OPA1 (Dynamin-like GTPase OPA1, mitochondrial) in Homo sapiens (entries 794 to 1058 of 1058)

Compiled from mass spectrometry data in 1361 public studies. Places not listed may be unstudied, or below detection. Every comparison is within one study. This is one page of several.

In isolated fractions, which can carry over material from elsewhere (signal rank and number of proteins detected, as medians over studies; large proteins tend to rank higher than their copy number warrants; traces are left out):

HEK293 cells, mitochondria; rank 210 of 3100 (6 studies, 120 to 870)
HepG2 cells, mitochondria; rank 160 of 1700 (1 study)
SK-BR-3 cells, membranes; rank 200 of 2500 (1 study)
BV-173 cells, cell surface; rank 240 of 2500 (1 study)
fibroblasts, mitochondria; rank 240 of 2300 (1 study)
MCF7 cells, membrane and organelle fraction; rank 210 of 1800 (1 study)
substantia nigra, synaptosomes; rank 170 of 1100 (1 study)
fibroblasts, nucleus; rank 430 of 6600 (1 study)
white matter, extracellular vesicles; rank 320 of 3500 (1 study)
K562 cells, NP-40-soluble fraction; rank 400 of 5400 (1 study)
Huh7 cells, cytoplasm; rank 420 of 5700 (1 study)
RPMI 8226 cells, cell surface; rank 310 of 2900 (2 studies, 270 to 340)
Caco-2 cells, membranes; rank 300 of 2600 (1 study)
HAP1 cells, mitochondria; rank 320 of 2700 (1 study)
fibroblasts, nucleus (Homo sapiens with Murine respirovirus); rank 500 of 6600 (1 study)
B-ALL cell lines, cell surface; rank 170 of 750 (1 study)
T47D cells, mitochondria; rank 300 of 2100 (1 study)
plasma cells, cell surface; rank 390 of 3500 (1 study)
HEK293 cells, polysome fractions 9-10; rank 360 of 2900 (1 study)
MCF-12F cells, mitochondria; rank 320 of 2100 (1 study)
K562 cells, lysosomes; rank 430 of 3700 (1 study)
glomerulus, cellular fraction; rank 340 of 2300 (1 study)
KOPN-8 cells, cell surface; rank 330 of 2100 (1 study)
SK-N-AS cells, plasma membrane; rank 470 of 4400 (1 study)
BEL-1 cells, cell surface; rank 350 of 2300 (1 study)
ARH-77 cells, cell surface; rank 360 of 2500 (1 study)
adipocytes, mitochondria; rank 330 of 2000 (1 study)
MIA PaCa-2 cells, membranes; rank 350 of 2300 (1 study)
cerebral cortex, microvessels; rank 580 of 6100 (1 study)
MOLM-13 cells, mitochondria; rank 340 of 2100 (1 study)
MDA-MB-231 cells, mitochondria; rank 350 of 2100 (1 study)
NCCIT cells, membranes; rank 450 of 3400 (1 study)
AMO-1 cells, cell surface; rank 400 of 2600 (3 studies, 270 to 490)
HCT116 cells, nucleus; rank 530 of 4700 (1 study)
skeletal muscle, mitochondria-enriched fraction; rank 260 of 1100 (1 study)
kidney tubulointerstitium, cellular fraction; rank 360 of 2000 (1 study)
PNT2 cells, membranes; rank 440 of 3000 (1 study)
IMR-5 cells, plasma membrane; rank 560 of 4500 (1 study)
glioblastoma cells, mitochondria-associated membranes; rank 730 of 7500 (1 study)
L363 cells, cell surface; rank 460 of 3000 (1 study)
fetal cortex cerebroids, soluble ECM fraction; rank 450 of 2800 (1 study)
induced pluripotent stem cells, mitochondria-enriched membranes; rank 520 of 3300 (1 study)
U2OS cells, mitochondrial membranes; rank 550 of 3600 (1 study)
HEK293T cells, mitochondria; rank 500 of 2800 (3 studies, 410 to 560)
SK-N-BE(2)-C cells, plasma membrane; rank 680 of 4900 (1 study)
TOM-1 cells, cell surface; rank 470 of 2300 (1 study)
brain white matter, myelin; rank 660 of 4600 (1 study)
RS4;11 cells, cell surface; rank 510 of 2600 (1 study)
brain, sarkosyl-insoluble fraction; rank 500 of 2500 (1 study)
lung adenocarcinoma cell lines, membranes; rank 480 of 2200 (1 study)
neuroblastoma xenograft, plasma membrane; rank 690 of 4300 (1 study)
MIA PaCa-2 cells, cell surface; rank 400 of 1300 (1 study)
kidney organoids, cellular fraction; rank 700 of 4100 (1 study)
K562 cells, lysosomal insoluble fraction; rank 670 of 3600 (1 study)
Kelly cells, plasma membrane; rank 650 of 3400 (1 study)
skin, amyloid fibril extract; rank 490 of 1900 (1 study)
NCI-H358 cells in decellularized lung scaffold, extracellular matrix extract (Homo sapiens with Rattus norvegicus); rank 620 of 3000 (1 study)
HEK293 cells, polysome fractions 11-20; rank 560 of 2300 (1 study)
SEM cells, cell surface; rank 580 of 2400 (1 study)
N/TERT keratinocytes, cell surface; rank 660 of 2800 (1 study)
DOK cells, migrasomes; rank 590 of 2300 (1 study)
brain microvascular endothelial cells, extracellular vesicles; rank 660 of 2900 (1 study)
fetal cortex cerebroids, cellular CHAPS-soluble fraction; rank 660 of 2700 (1 study)
HEK293F cells, microsomes; rank 760 of 3500 (1 study)
LAPC-4 cells, extracellular vesicles; rank 960 of 5600 (1 study)
SUP-B15 cells, cell surface; rank 620 of 2300 (1 study)
EBV B lymphoblastoid cells, cell surface; rank 680 of 2700 (1 study)
NLF cells, plasma membrane; rank 860 of 4300 (1 study)
retina, RIPA buffer extract; rank 880 of 4600 (1 study)
fetal cortex cerebroids, insoluble extracellular matrix fraction; rank 650 of 2500 (1 study)
REH cells, cell surface; rank 620 of 2300 (1 study)
NB-EBC1 cells, plasma membrane; rank 930 of 5000 (1 study)
HEK293 cells, soluble fraction; rank 880 of 4300 (1 study)
LNCaP cells, extracellular vesicles; rank 840 of 3800 (1 study)
HCT116 cells, membranes; rank 660 of 2400 (1 study)
SH-SY5Y cells, plasma membrane; rank 920 of 4600 (1 study)
liver, microsomes; rank 870 of 3800 (1 study)
MM.1S cells, cell surface; rank 760 of 2900 (1 study)
K562 cells, mitochondria insoluble fraction; rank 740 of 2700 (1 study)
foreskin fibroblasts, cytoplasm; rank 1100 of 5900 (1 study)
liver, low-speed pellet; rank 880 of 3600 (1 study)
pancreatic cancer cell lines, cell surface; rank 880 of 3600 (1 study)
U2OS cells, mitochondria-enriched membranes; rank 920 of 3900 (1 study)
engineered vascular tissue, soluble extract; rank 1400 of 8100 (1 study)
HBEC34-KT cells, culture medium; rank 1100 of 5000 (1 study)
engineered vascular tissue, ECM-enriched extract (guanidine); rank 1400 of 7800 (1 study)
RPE1 cells, chromatin; rank 1100 of 4600 (1 study)
pancreatic cancer cell lines, culture medium; rank 1100 of 4100 (1 study)
rhabdomyosarcoma cells, membranes; rank 1200 of 4500 (1 study)
retina, lysis buffer extract; rank 1200 of 4400 (1 study)
hippocampus, RIPA buffer extract; rank 1200 of 4200 (1 study)
MDA-MB-231 cells, membranes; rank 1200 of 4300 (1 study)
BLaER1 cells, chromatin; rank 1400 of 4800 (1 study)

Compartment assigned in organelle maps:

mitochondrion; U2OS cells, NCI-H1568 cells, NCI-H1975 cells, NCI-H2009 cells, NCI-H727 cells, Flp-In 293 cells, MRC-5 cells, fibroblasts, HFFF2 cells, liver, HEK293 cells, SGBS adipocytes, THP-1 cells, iNeurons, iPSC-CMs, CFBE41o- cells, A549 cells

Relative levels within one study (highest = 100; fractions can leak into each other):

biliary tract cancer cell lines 100, upper aerodigestive tract cancer cell lines 81, esophagus cancer cell lines 79, endometrium cancer cell lines 76, down to haematopoietic and lymphoid cancer cell lines 47
PC-3 cells 100, ABC-1 cells 67, RERF-LC-KJ cells 7
SK-BR-3 cells 100, HCC1937 cells 80, MCF7 cells 77, LCC2 cells 75, down to BT-549 cells 56
T47D cells 100, SUM149PT cells 58, MCF7 cells 56, MDA-MB-157 cells 45, down to BT-20 cells 36
HCC1937 cells 100, MDA-MB-453 cells 86, HCC2157 cells 81, MDA-MB-231 cells 74, down to HCC1599 cells 50
hepatocytes 100, Kupffer cells 66, hepatic stellate cells 35, liver sinusoidal endothelial cells 22
RKO cells 100, HT-29 cells 90, induced pluripotent stem cells 55
BV-173 cells cell surface 100, KOPN-8 cells cell surface 64, BEL-1 cells cell surface 53, TOM-1 cells cell surface 45, down to EBV B lymphoblastoid cells cell surface 26
HCC1937 cells 100, T47D cells 93, MDA-MB-415 cells 33, MCF7 cells 30, down to BT-20 cells 10
HL-60 cells 100, MM1 cells 74, ME-1 cells 64, HEL92.1.7 cells 63, down to OCI-AML5 cells 29
G-361 cells 100, SH-4 cells 74, SK-MEL-3 cells 61, SK-MEL-1 cells 58, down to A375 cells 22
fractions of trophectoderm stem cells: nanovesicles 100, whole 34
CAL-33 cells 100, SK-N-AS cells 72, Jurkat cells 40, HEK293T cells 40
SNU-182 cells 100, HuH-1 cells 86, PLC/PRF/5 cells 85, PH5CH hepatocytes 84, down to HLF cells 32
NCI-H1975 cells 100, MCF7 cells 97, K562 cells 88, BLM cells 83, down to Jurkat cells 36
SW1990 cells 100, AsPC-1 cells 87, PANC-1 cells 80, MIA PaCa-2 cells 78, down to HPAC cells 52
LNCaP cells 100, MCF7 cells 69, RKO cells 56, GAMG cells 51, down to A549 cells 29
SNU-182 cells 100, HuH-1 cells 87, PLC/PRF/5 cells 85, Hep3B cells 84, down to HLF cells 32
CaOV3 cells 100, NIH:OVCAR-3 cells 95, OVSAHO cells 83, KURAMOCHI cells 82, down to IGROV1 cells 44
bone marrow reticulocytes 100
fractions of neural stem cells: cytosol 100, whole 87, nucleus 28
NOMO-1 cells 100, MOLM-16 cells 64, K562 cells 39
MCF10A cells 100, MDA-MB-231 cells 50, BT-549 cells 46
fractions of HEK293T cells: whole 100, SEC61b-positive ER membrane vesicles 63, microsomes 48
fractions of MDA-MB-231 cells: motile vesicles 100, blebbisomes 64, large extracellular vesicles 37, small extracellular vesicles 5

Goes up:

adipogenic differentiation (14 days) vs undifferentiated [human bone marrow-derived mesenchymal stromal cells expanded in culture]: 2.8× (n=5)
cortical organoids (IDMA medium) vs undifferentiated iPSCs [10-week cortical organoids differentiated from human induced pluripotent stem cells vs human induced pluripotent stem cells (UCLiOO017-A-1 line)]: 3.5× (n=3)
cortical organoids (BrainPhys medium) vs undifferentiated iPSCs [10-week cortical organoids differentiated from human induced pluripotent stem cells vs human induced pluripotent stem cells (UCLiOO017-A-1 line)]: 2.8× (n=3)
conversion into adipocyte-like cells vs non-converted fibroblasts [normal human dermal fibroblasts cultured in vitro]: 1.5× (n=6)
rosiglitazone vs solvent control [adipocytes differentiated in culture from stromal vascular fraction cells of human subcutaneous adipose tissue]: 2.2× (n=7)
neoplastic parenchyma vs histologically healthy acinar parenchyma [microdissected parenchymal regions of pancreas from pancreatic ductal adenocarcinoma patients]: 1.6× (n=9)
15 µM BI8626 (24 h) vs DMSO vehicle [human HEK293T cells]: 1.6× (n=4)
LYSET knockout vs wild type [lysosomes purified from human HEK293T cells]: 1.6× (n=3)
HCMV infection (72 h) vs mock, in wild-type cells [human HFF-1 foreskin fibroblasts]: 1.7× (n=4)
Ngn2-induced neurons (18 days) vs hiPSCs [human hiPSC-derived Ngn2-induced neurons vs human hiPSCs]: 2.6× (n=2)
ATG12 knockout vs wild type [day-12 induced neurons derived from human H9 embryonic stem cells]: 2.4× (n=3)
9 days of differentiation vs undifferentiated iPSCs [human iPSC-derived NGN2-induced glial-free excitatory neurons (igNeurons) differentiated from iPSCs]: 2.5× (n=3)
day 40 neurons vs undifferentiated iPSCs [human iPSC-derived NGN2-induced glial-free excitatory neurons (igNeurons) differentiated from iPSCs]: 5.8× (n=3)
day 7 of neuronal induction vs undifferentiated iPSCs [human iPSC-derived cells carrying doxycycline-inducible NGN2, cultured feeder-free]: 1.9× (n=3)
day 14 of neuronal induction vs undifferentiated iPSCs [human iPSC-derived cells carrying doxycycline-inducible NGN2, cultured feeder-free]: 1.9× (n=3)
aneurysm tissue without thrombus vs control aorta [infrarenal abdominal aorta tissue from human adults]: 5.8× (n=5)
day 60 vs day 5 of maturation, wild type [human iPSC-derived cardiomyocytes]: 2.3× (n=3)
day 60 vs day 5 of maturation, cTnC D65A mutant [human iPSC-derived cardiomyocytes]: 1.7× (n=3)
day 7 of neuronal differentiation vs undifferentiated iPSCs [human KOLF2.1J iPSCs differentiated into neurons in culture]: 2× (n=5)
day 10 of neuronal differentiation vs undifferentiated iPSCs [human KOLF2.1J iPSCs differentiated into neurons in culture]: 1.9× (n=5)
day 14 of neuronal differentiation vs undifferentiated iPSCs [human KOLF2.1J iPSCs differentiated into neurons in culture]: 2.1× (n=5)
day 21 of neuronal differentiation vs undifferentiated iPSCs [human KOLF2.1J iPSCs differentiated into neurons in culture]: 2.4× (n=5)
day 28 of neuronal differentiation vs undifferentiated iPSCs [human KOLF2.1J iPSCs differentiated into neurons in culture]: 2.3× (n=5)
day 5 vs day 0 of doxycycline-induced NGN3 differentiation [human NGN3-inducible iPSC-derived neurons (NGN3m line) differentiated in culture]: 1.7× (n=3)
day 5 vs day 3 of doxycycline-induced NGN3 differentiation [human NGN3-inducible iPSC-derived neurons (NGN3m line) differentiated in culture]: 1.6× (n=3)
day 17 of differentiation vs day 0 iPSCs [human Ff-I01 iPSCs differentiated into hepatocyte-like cells in 2D culture]: 1.5× (n=2)
apical-out suspension culture vs Matrigel culture, both in differentiation medium for 6 days [human jejunal enteroids derived from adult stem cells]: 1.7× (n=4)
differentiation day 2 (48 h) vs proliferating myoblasts (day -1) [immortalized human KM155C25 skeletal muscle satellite cells]: 1.4× (n=3)
differentiation day 3 (72 h) vs proliferating myoblasts (day -1) [immortalized human KM155C25 skeletal muscle satellite cells]: 1.5× (n=3)
differentiation day 4 (96 h) vs proliferating myoblasts (day -1) [immortalized human KM155C25 skeletal muscle satellite cells]: 1.5× (n=3)
hepatocellular carcinoma vs intrahepatic cholangiocarcinoma on normal liver [fresh-frozen tumour tissue from patients with liver or bile duct cancers]: 2.2× (n=6)
day 15 of differentiation vs day 0, wild type [human LUHMES cells differentiated towards neurons in culture]: 2.2× (n=3)
squamous cell carcinoma vs adenocarcinoma [primary non-small cell lung tumours from patients]: 1.7× (n=24)
palbociclib (7 days) vs DMSO [serum-free culture medium of human MDA-MB-231 breast cancer cells]: 1.4× (n=3)
100 nM crenolanib vs DMSO control [extracellular vesicles secreted by human MOLM-14 acute myeloid leukemia cells]: 2.2× (n=3)
10 nM crenolanib plus 50 nM HPI-1 vs DMSO control [extracellular vesicles secreted by human MOLM-14 acute myeloid leukemia cells]: 2.1× (n=3)
PRLX-93936 (500 nM, 10 h) vs DMSO [human PANC-1 pancreatic cancer cells]: 1.6× (n=3)
500 nM brequinar (7 days) vs DMSO [human PaTu-8902 pancreatic cancer cells]: 1.4× (n=3)
5 uM brequinar (7 days) vs DMSO [human PaTu-8902 pancreatic cancer cells]: 1.5× (n=3)
day 18 vs day 0 of neuronal induction, 2D culture [human ReNcell neural stem cells differentiated into neurons]: 1.6× (n=2)
HFrEF without right ventricular dysfunction vs non-failing donor hearts [right ventricular myocardium of human hearts]: 1.7× (n=10)
HFrEF with right ventricular dysfunction vs non-failing donor hearts [right ventricular myocardium of human hearts]: 1.8× (n=10)
retinoic acid in 10% FBS for 6 days vs undifferentiated [human SH-SY5Y neuroblastoma cells]: 1.9× (n=3)
retinoic acid in 3% FBS for 6 days vs undifferentiated [human SH-SY5Y neuroblastoma cells]: 1.5× (n=3)
differentiation for 10 days vs undifferentiated, wild type [human SH-SY5Y neuroblastoma cells]: 1.9× (n=3)
oxaliplatin vs untreated, both with scramble siRNA [human SW620 colorectal cancer cells]: 2.3× (n=3)
chronic vs acute stimulation at day 6 [in vitro stimulated primary human T cells]: 1.6× (n=3)
chronic vs acute stimulation at day 8 [in vitro stimulated primary human T cells]: 1.8× (n=3)
Sertoli cell only syndrome vs obstructive azoospermia with normal spermatogenesis [formalin-fixed paraffin-embedded testis biopsies from men with azoospermia]: 3.3× (n=9)
PMA-differentiated M0 macrophages vs undifferentiated THP-1 monocytes [PMA-differentiated human THP-1 macrophages vs human THP-1 cells]: 1.7× (n=3)
2% DMSO vs N2B27 medium without DMSO [human naive pluripotent stem cells differentiated in 2D culture toward trophectoderm]: 1.5×
CPSF6 knockdown vs non-silencing control, both at 37 °C [human U-2 OS osteosarcoma cells]: 1.6× (n=4)
CPSF6 knockdown vs non-silencing control, both at 39 °C [human U-2 OS osteosarcoma cells]: 1.7× (n=4)
TBXT-inhibiting DARPin D4 vs control DARPin E3_5, both with non-targeting sgRNA [human UM-Chor1 chordoma cells expressing Cas9]: 1.6× (n=3)
TBXT-inhibiting DARPin D4 vs control DARPin E3_5, both with IGFBP3 knockout [human UM-Chor1 chordoma cells expressing Cas9]: 1.5× (n=3)

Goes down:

22Rv1 prostate cancer cells vs benign RWPE-1 cells, both in MEM [human 22Rv1 prostate cancer cells vs human RWPE-1 benign prostate epithelial cells]: 2.1× (n=3)
EBV infection (2 days) vs uninfected [primary B cells isolated from human peripheral blood and cultured]: 1.4× (n=3)
EBV infection (4 days) vs uninfected [primary B cells isolated from human peripheral blood and cultured]: 1.8× (n=3)
EBV infection (7 days) vs uninfected [primary B cells isolated from human peripheral blood and cultured]: 2× (n=3)
EBV infection (14 days) vs uninfected [primary B cells isolated from human peripheral blood and cultured]: 1.9× (n=3)
EBV infection (28 days) vs uninfected [primary B cells isolated from human peripheral blood and cultured]: 1.9× (n=3)
100 µM paraquat (24 h) vs untreated [primary human brain microvascular endothelial cells expanded in culture]: 1.7× (n=3)
BT-549 triple-negative breast cancer cells vs non-tumorigenic MCF-10A cells [human BT-549 breast cancer cells vs human MCF-10A breast epithelial cells]: 2.2× (n=9)
96 h after BCR stimulation vs before stimulation [primary chronic lymphocytic leukemia B cells from peripheral blood of patients, cultured ex vivo]: 1.6× (n=6)
3D bioreactor vs 2D plate culture, exomeres [conditioned medium of human DiFi colorectal cancer cells]: quantified only in Exomere 2D (n=3)
3D bioreactor vs 2D plate culture, supermeres [conditioned medium of human DiFi colorectal cancer cells]: quantified only in Supermere 2D (n=3)
AAV5 triple transfection (72 h) vs mock transfection [human FreeStyle 293-F (HEK293) suspension cells]: 1.7× (n=3)
chronic heat stress 39 °C for 4 days vs 37 °C, Hsp90α knockout [human HEK293T cells]: 1.5× (n=3)
HNF4A DNA-binding domain deletion vs wild type, at day 16 [immature hepatocytes (day 16 of differentiation) derived from human embryonic stem cells]: 3.6× (n=4)
day 4 of differentiation vs day 0 iPSCs [human Ff-I01 iPSCs differentiated into hepatocyte-like cells in 2D culture]: 1.3× (n=2)
chronic BRAF-inhibitor resistant vs parental, both DMSO-treated [human K029A melanoma cells]: 2.4× (n=3)
STARD7 shRNA knockdown vs control shRNA [human MCF7 breast cancer cells]: 1.6× (n=3)
MDA-MB-231 triple-negative breast cancer cells vs non-tumorigenic MCF-10A cells [human MDA-MB-231 breast cancer cells vs human MCF-10A breast epithelial cells]: 2× (n=9)
wild-type COX4I1 cDNA vs empty vector [mitochondria isolated from COX4I1-knockout human MOLM-13 leukemia cells]: 1.4× (n=3)
long-term zinc treatment vs untreated [human PC-3 prostate cancer cells]: 2× (n=3)
palbociclib alone (enlarged) vs palbociclib plus Torin1 for 6 days [human RPE1 cells arrested in G1 with palbociclib]: 1.3× (n=3)
periprosthetic joint infection vs non-infectious arthroplasty failure [sonicate fluid from arthroplasty components removed at revision surgery from people]: 3× (n=24)
reconditioning with whole blood vs decellularized [tissue-engineered human veins]: 1.3× (n=15)

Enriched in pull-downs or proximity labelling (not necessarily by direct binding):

FLAG-AK2 pull-down vs empty vector pull-down, both SDA crosslinked in cells [anti-FLAG pull-downs from human 293 cells transfected with FLAG-AK2 vs anti-FLAG pull-downs from human 293 cells transfected with empty vector]: 3× (n=3)
COA7-Flag pull-down vs wild-type control pull-down, galactose medium [anti-FLAG pull-downs from DSP cross-linked human cultured cells]: 71× (n=3)
NDUFA9 pull-down vs mitochondrial-targeted control, empty vector, DMSO [streptavidin pull-downs of mitochondrial fractions from human cultured cells expressing TurboID (BF) fusions]: 2.5× (n=3)
BirA*-GR pull-down vs BirA* alone, both with dexamethasone [BioID streptavidin pull-downs of BirA*-GR from human Flp-In T-REx 293 cells vs streptavidin pull-downs of BirA* control from human Flp-In T-REx 293 cells]: 37× (n=2)
BirA*-GR pull-down vs BirA* alone, both vehicle-treated [BioID streptavidin pull-downs of BirA*-GR from human Flp-In T-REx 293 cells vs streptavidin pull-downs of BirA* control from human Flp-In T-REx 293 cells]: 14× (n=2)
BioID2-CLUH vs GFP-BioID2 [streptavidin pull-downs of biotinylated proteins from human HCT116 cells]: quantified only in BioID2-CLUH (n=3)
RPN11-biotin pull-down vs untagged wild-type control, not crosslinked [streptavidin pull-downs from human HCT116 cells]: 6.4× (n=2)
GFP-METTL9 pull-down vs GFP alone [GFP-Trap pull-downs from human HEK-293 T-REx Flp-In cells]: 14× (n=3)
FLAG-RhoA induced with doxycycline vs no doxycycline [anti-FLAG pull-downs from human HEK293 cells stably expressing Gαq with doxycycline-inducible FLAG-RhoA]: 2.3× (n=3)
GTPBP8-BirA* vs mitochondrial targeting sequence-BirA* control [streptavidin pull-downs of biotinylated proteins from mitochondria of human HEK293 Flp-In T-REx cells expressing BirA* fusions]: 3.4× (n=3)
FLAG-TOM20 pull-down vs control pull-down [anti-FLAG pull-downs of mitochondria from human HEK293 Flp-In T-REx cells]: 6.4× (n=4)
BmTyr with Cu labeling vs untransfected [human HEK293T cells, nucleus proximity-labeling samples]: quantified only in BmTyr Cu (n=3)
anti-SSBP1 antibody vs control IgG [antibody-guided proximity-labeling pull-downs from human HEK293T cells]: 7.1× (n=3)
anti-TOMM20 antibody vs control IgG [antibody-guided proximity-labeling pull-downs from human HEK293T cells]: 7.9× (n=3)
TwinStrep-AMPK alpha1 pull-down vs vector control pull-down [Strep affinity pull-downs from human HEK293T cells]: 4.3× (n=3)
FAM134B BiCAP pull-down vs control vector pull-down, both with Torin 1 [anti-GFP BiCAP pull-downs from human HEK293T cells co-expressing V1 and V2 constructs]: 2.5× (n=3)
lysosomal APEX2 (LAMP1) vs cytosolic APEX2 (NES) [streptavidin pull-downs of APEX2-biotinylated proteins from human HEK293T cells]: 9.2× (n=3)
AKAP2 pull-down vs empty vector pull-down [Strep-Tactin pull-downs from human HEK293T cells]: 6.9× (n=3)
TOMM22-FLAG pull-down vs empty vector pull-down, both after tBu-PhoX crosslinking [anti-FLAG pull-downs from mitochondria of human HEK293T cells]: 21× (n=5)
BBS6-GFP pull-down vs GFP alone [anti-GFP pull-downs from human HEK293T cells transfected with GFP constructs]: quantified only in BBS6 bait (n=4)
AFG3L2-His pull-down vs cells without His-tagged bait [anti-His pull-downs from human HEK293T Flp-In T-REx cells after DSP cross-linking and digitonin lysis]: 11× (n=4)
AFG3L2 E408Q-His pull-down vs cells without His-tagged bait [anti-His pull-downs from human HEK293T Flp-In T-REx cells after DSP cross-linking and digitonin lysis]: 8.4× (n=4)
NDP52 IP vs control IP, both irradiated [human Group 3 medulloblastoma cells]: 2.2× (n=3)
DDR1 pY484 phosphopeptide pull-down vs blocked beads [pull-downs from a mixed lysate of human Jurkat, MCF-7, MV4-11 and SK-N-BE2 cells]: 3.5× (n=14, technical repeats)
surface-biotinylated capture vs control capture, hypoxia [streptavidin pull-downs from patient-derived glioblastoma culture U3017MG]: 18× (n=3)
surface biotinylation pull-down vs non-biotinylated control [KMT2A-rearranged B-cell precursor acute lymphoblastic leukemia patient-derived xenograft cells isolated from spleens of NSG mice]: 2.6× (n=11)
probe 2 vs Navtemadlin alone without probe [streptavidin-enriched proteins from human SJSA-1 cells photo-crosslinked with clickable probes]: quantified only in Probe 2 (n=4)
OB-b3 probe (1 µM) vs null probe (20 µM) [biotin-azide Neutravidin pull-downs of photo-crosslinked probe-labelled proteins from human SJSA-1 cells]: quantified only in OB-b3 probe (n=4)
OP-1 probe (10 µM) vs null probe (20 µM) [biotin-azide Neutravidin pull-downs of photo-crosslinked probe-labelled proteins from human SJSA-1 cells]: quantified only in OP-1 probe (n=4)
PP-2 probe (5 µM) vs null probe (20 µM) [biotin-azide Neutravidin pull-downs of photo-crosslinked probe-labelled proteins from human SJSA-1 cells]: quantified only in PP-2 probe (n=4)
probe PP-2 vs parent compound without probe [biotin-neutravidin enrichments of photo-crosslinked, clicked proteins from human SJSA-1 osteosarcoma cells]: quantified only in probe (n=4)
APEX2-ULK1-K46I vs APEX2 alone, both tethered to mitochondria [APEX2 proximity-labelling streptavidin pull-downs from human U2OS Flp-In T-REx cells expressing mitochondria-anchored FRB-FIS1]: 4.3× (n=3)
biotin-labelled surface pull-down vs no-biotin control [surface-biotinylated proteins from human U-87 MG glioblastoma cells]: quantified only in U87 biotin (n=3)

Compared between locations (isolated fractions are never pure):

embryonal carcinoma cells vs foreskin fibroblasts [Homo sapiens]: 1.7× lower (n=3)
primary adipocytes vs stromal vascular fraction [Homo sapiens]: 1.7× higher (n=7)
density fraction 4 (endo-lysosomal-enriched EVs) vs fraction 1 (plasma membrane-enriched EVs) [extracellular vesicles isolated by density gradient from postmortem brain tissue of individuals with Alzheimer's disease]: 1.7× higher (n=8)
density fraction 7 (mitochondria-enriched EVs) vs fraction 4 (endo-lysosomal-enriched EVs) [extracellular vesicles isolated by density gradient from postmortem brain tissue of individuals with Alzheimer's disease]: 4.9× higher (n=8)
density fraction 8 vs fraction 1 [extracellular vesicles isolated by density gradient from postmortem brain tissue of individuals with Alzheimer's disease]: 7.9× higher (n=5)
immune-enriched vs tumor-enriched cellular neighborhood [archival FFPE triple-negative breast cancer tissue, laser-microdissected cellular neighborhoods]: 1.6× lower (n=4)
membrane/organelle fraction vs cytosol, resting cells [Homo sapiens CD4+ T cells]: 4.9× higher (n=3)
isolated cerebral vessels vs bulk cortical tissue [cortical brain tissue of healthy adult humans]: 2.3× lower (n=4)
nucleus vs cytoplasm in mock-infected cells [Homo sapiens cultured cells]: 8.7× lower (n=4)
epithelium overlying fibroblastic foci vs IPF alveoli [laser-capture microdissected formalin-fixed lung tissue from humans]: 1.9× higher (n=11)
fibroblastic foci vs IPF alveoli [laser-capture microdissected formalin-fixed lung tissue from humans]: 1.6× higher (n=12)
fibroblasts vs iPSCs [Homo sapiens]: 1.3× higher (n=3)
nuclear fraction vs cytoplasmic fraction [Homo sapiens HEK293F cells]: 4× higher (n=4)
microsomes vs cell lysate [human HEK293T cells expressing cleavable epitope-tagged SEC61b]: 2.1× lower (n=3)
HLE cells vs PH5CH hepatocytes [Homo sapiens]: 2.5× lower (n=3)
HT-29 cells vs iPSCs [Homo sapiens]: 1.6× higher (n=3)
30,000 g pellet vs 10,000 g pellet [extracellular vesicles from conditioned medium of human Jurkat cells]: 4.9× lower (n=3)
100,000 g pellet vs 10,000 g pellet [extracellular vesicles from conditioned medium of human Jurkat cells]: 4.9× lower (n=3)
liver sinusoidal endothelial cells vs hepatocytes [Homo sapiens]: 4.4× lower (n=3)
MCF-7 vs HEK293 cells [Homo sapiens]: 3.9× higher (n=3)
MoVes vs small EVs [extracellular vesicles from human MDA-MB-231 breast cancer cells]: 21× higher (n=3)
nucleus vs whole cell input [human neural stem cells]: 3.2× lower (n=4)
nucleus vs cytosol [human neural stem cells]: 3.6× lower (n=4)
hSYN1::dTomato+ neurons vs SOX2::EGFP+ progenitors at day 40 [Homo sapiens]: 1.6× higher (n=3)
hSYN1::dTomato+ neurons vs SOX2::EGFP+ progenitors at day 60 [Homo sapiens]: 1.6× higher (n=3)
hSYN1::dTomato+ neurons vs SOX2::EGFP+ progenitors at day 90 [Homo sapiens]: 1.8× higher (n=3)
hSYN1::dTomato+ neurons vs SOX2::EGFP+ progenitors at day 120 [Homo sapiens]: 1.5× higher (n=3)
islets vs exocrine tissue, non-pregnant [Homo sapiens]: 1.9× higher (n=6)
stroma vs tumor epithelium [Homo sapiens]: 3.8× lower (n=15)
RKO cells vs iPSCs [Homo sapiens]: 1.8× higher (n=3)
SCC-25 cells vs HSC-6 cells [Homo sapiens]: 1.9× higher (n=3)
extruded nanovesicles vs whole cell lysate [Homo sapiens trophectoderm stem cells]: 2.5× higher (n=5)
extracellular vesicles vs whole cell lysate [Homo sapiens trophectoderm stem cells]: 4.8× lower (n=6)
white matter vs cortex in control brain [laser-microdissected formalin-fixed post-mortem human brain tissue]: 2.2× lower (n=3)

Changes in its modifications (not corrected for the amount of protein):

K797 acetylation (O60313): KANSL2 knockout vs wild type [human JJN3 multiple myeloma cells]: 1.4× lower (n=4)